## Caenorhabditis elegans trpp-1 TRansport Protein Particle

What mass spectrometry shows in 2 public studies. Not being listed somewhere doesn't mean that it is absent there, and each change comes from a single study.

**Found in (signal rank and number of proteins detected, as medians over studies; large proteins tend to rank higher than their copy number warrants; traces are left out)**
larva | no. 2200 of 3300 (1 study)
dauer larva | no. 2100 of 3100 (1 study)
whole organism | no. 3100 of 5300 (1 study)